## TG 16:0_16:0_17:0

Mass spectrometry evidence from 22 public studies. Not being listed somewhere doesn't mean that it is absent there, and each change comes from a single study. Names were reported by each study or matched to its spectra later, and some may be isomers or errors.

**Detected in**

- left ventricle (Homo sapiens)	2 studies
- skeletal muscle (Danio rerio)	1 study
- HEK293 cells (Homo sapiens)	1 study
- bone (Homo sapiens)	1 study
- superior frontal grey matter (Homo sapiens)	1 study
- superior frontal white matter (Homo sapiens)	1 study
- superior parietal grey matter (Homo sapiens)	1 study
- superior parietal white matter (Homo sapiens)	1 study
- A375 cells (Homo sapiens)	1 study
- MIA PaCa-2 cells (Homo sapiens)	1 study
- blood plasma (Homo sapiens)	1 study
- blood (Homo sapiens)	1 study
- Hep3B cells (Homo sapiens)	1 study
- dorsolateral prefrontal cortex (Homo sapiens)	1 study
- small intestine (Mus musculus)	1 study
- liver (Mus musculus)	1 study
- blood plasma (Mus musculus)	1 study
- inguinal adipose tissue (Mus musculus)	1 study
- perigonadal adipose tissue (Mus musculus)	1 study
- lung (Mus musculus)	1 study
- mPDAC1 cells (Mus musculus)	1 study
- pancreatic cancer cells (Mus musculus)	1 study
- bone marrow-derived macrophages (Mus musculus)	1 study
- perigonadal white adipose tissue (Mus musculus)	1 study

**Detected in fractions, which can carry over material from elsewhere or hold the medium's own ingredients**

- endothelial cells, extracellular vesicles (Mus musculus)	1 study
- blood plasma, lipoprotein fractions (Mus musculus)	1 study

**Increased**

- LPS plus IFNγ vs untreated — bone marrow-derived macrophages from mice — 5.2× (n=4)
- hepatocyte-specific Fitm2 knockout vs floxed control — liver of chow-fed mice — 2.3× (n=5)

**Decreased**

- pansteatitis vs healthy, in males — adipose tissue of wild-caught male Mozambique tilapia from Loskop Dam — 4.3× (n=9)
- lipid-depleted vs lipid-replete serum, in TIFM — KrasG12D; Trp53-null mouse pancreatic ductal adenocarcinoma cells (mPDAC1) cultured in TIFM — 2.6× (n=3)